**grpE Protein GrpE, Bacteroides thetaiotaomicron**

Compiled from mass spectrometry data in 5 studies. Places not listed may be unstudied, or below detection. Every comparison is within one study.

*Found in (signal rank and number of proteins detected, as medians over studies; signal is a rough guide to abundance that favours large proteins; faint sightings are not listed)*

* cultured cells (Bacteroides thetaiotaomicron with Agathobacter rectalis) [rank 210 of 2000 (1 study)]
* cultured cells [rank 250 of 1900 (4 studies, 160 to 440)]

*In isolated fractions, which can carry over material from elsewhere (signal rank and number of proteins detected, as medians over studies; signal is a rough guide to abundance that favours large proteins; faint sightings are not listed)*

* cultured cells, membranes [rank 500 of 3200 (1 study)]

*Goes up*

* bamH deletion vs wild type [total membrane fraction of Bacteroides thetaiotaomicron VPI-5482 cultured anaerobically in rich medium]: 1.6x (n=3)
* BT1221 (G6PDH) deletion vs wild type [whole cells of Bacteroides thetaiotaomicron VPI-5482]: 1.8x (n=6)
* rokA (glucokinase) deletion vs wild type [whole cells of Bacteroides thetaiotaomicron VPI-5482]: 1.6x (n=5)

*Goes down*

* egg-white protein vs glucose as sole carbon source [Bacteroides thetaiotaomicron VPI-5482 cultures in minimal medium]: 1.7x (n=3)
* soy protein vs glucose as sole carbon source [Bacteroides thetaiotaomicron VPI-5482 cultures in minimal medium]: 1.6x (n=3)
* ppGpp0 in rokA deletion vs rokA deletion alone [whole cells of Bacteroides thetaiotaomicron VPI-5482]: 2.6x (n=5)
* rokA deletion in ppGpp0 background vs ppGpp0 alone [whole cells of Bacteroides thetaiotaomicron VPI-5482]: 2.3x (n=6)